Title: Arabidopsis thaliana NDR1/HIN1-like protein 3 (NHL3) [Q9FNH6]

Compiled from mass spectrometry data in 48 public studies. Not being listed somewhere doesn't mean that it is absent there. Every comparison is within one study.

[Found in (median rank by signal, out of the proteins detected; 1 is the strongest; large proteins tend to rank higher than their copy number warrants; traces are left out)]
  leaf trichomes  rank 1 of 940 (1 study)
  leaf epidermis (Arabidopsis thaliana with Fusarium graminearum)  rank 940 of 3600 (1 study)
  cell suspension culture  rank 1100 of 4800 (1 study)
  leaf epidermis  rank 980 of 3700 (1 study)
  cultured cells  rank 1100 of 3500 (3 studies, 1000 to 1200)
  rosette  rank 1300 of 3800 (3 studies, 860 to 1300)
  root  rank 1700 of 5700 (6 studies, 1000 to 3100)
  whole plant  rank 1600 of 4600 (5 studies, 500 to 2600)
  leaf  rank 1200 of 2600 (8 studies, middle half 620 to 1700)
  shoot  rank 1700 of 4400 (5 studies, 890 to 2700)
  seedling  rank 2300 of 5100 (8 studies, middle half 2000 to 3000)
  seed  rank 3000 of 7800 (1 study)

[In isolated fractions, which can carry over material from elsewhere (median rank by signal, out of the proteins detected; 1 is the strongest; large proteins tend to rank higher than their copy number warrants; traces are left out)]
  cultured cells, clathrin-coated vesicles  rank 100 of 3400 (1 study)
  root, plasma membrane  rank 400 of 4800 (1 study)
  leaf, membranes  rank 290 of 2000 (2 studies, 160 to 420)
  leaf nuclei, nuclear extract  rank 280 of 1600 (1 study)
  leaf, cell wall  rank 430 of 2300 (1 study)

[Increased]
  Arabidopsis thaliana suspension cell cultures; phosphate vs phosphate-starved: 1.6x (n=4)
  rosette leaves of hydroponically grown Arabidopsis thaliana Col-0 plants; iron deficiency vs control: 2.4x (n=4)
  rosette leaves of hydroponically grown Arabidopsis thaliana Col-0 plants; simultaneous copper and iron deficiency vs control: 2.3x (n=4)
  leaves of Arabidopsis thaliana; amiNAA10 knockdown vs wild type: 2.9x (n=3)
  leaves of 28-day-old Arabidopsis thaliana plants; pNHP1 line vs wild type: 4.4x (n=3)
  leaves of 28-day-old Arabidopsis thaliana plants; pNHP2 line vs wild type: 5x (n=3)
  apoplastic fluid from leaves of Arabidopsis thaliana; Albugo candida Nc2 infection (10 days) vs uninfected: 3.1x (n=3)
  seedlings of Arabidopsis thaliana Col-0; 150 mM NaCl for 2 days vs untreated, in Col-0: 2x (n=3)
  12-day-old Arabidopsis thaliana seedlings; snap33-1 mutant vs wild type: 4.2x (n=3)
  whole Arabidopsis thaliana plants; var1-1 mutant vs wild type, under cold stress at 12 °C: 3.7x (n=3)
  Arabidopsis thaliana Col-0 plants; carbon starvation vs control with carbon: 2x (n=4)
  Arabidopsis thaliana Col-0 plants; nitrogen starvation vs control with nitrogen: 2.8x (n=4)
  Arabidopsis thaliana plants; carbon starvation vs control with carbon, in atg5 knockout: 2.2x (n=4)
  Arabidopsis thaliana plants; nitrogen starvation vs control with nitrogen, in atg5 knockout: 6.8x (n=4); this study has 3 more such comparisons

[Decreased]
  roots of 11-day-old Arabidopsis thaliana seedlings; 10 mM KNO3 vs 1 mM KNO3, in anac mutant: 1.8x (n=3)
  shoots of 14-day-old Arabidopsis thaliana seedlings grown on MS Gelzan plates; proUBQ10::sfGFP-MfnG (OMY-producing) vs wild type: 1.5x (n=3)

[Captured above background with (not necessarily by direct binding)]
  GFP-trap pull-downs from rosette leaves of Arabidopsis thaliana 6 h after Pf0-1 avrRps4 infiltration; YFP-PAD4 pull-down vs YFP alone: 2.6x (n=4)